== Tropomodulin-3 (I79_000124), Cricetulus griseus [G3GRH9] ==

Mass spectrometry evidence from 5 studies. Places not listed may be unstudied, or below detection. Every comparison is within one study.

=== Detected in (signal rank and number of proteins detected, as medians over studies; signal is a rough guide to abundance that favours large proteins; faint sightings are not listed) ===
* CHO-K1GS cells	no. 750 of 4700 (1 study)
* CHO-K1 cells	no. 900 of 3700 (4 studies, 450 to 1300)

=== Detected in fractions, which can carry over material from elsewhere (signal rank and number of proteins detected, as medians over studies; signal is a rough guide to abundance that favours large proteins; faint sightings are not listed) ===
* CHO cells, subcellular fractions pooled	no. 900 of 4600 (1 study)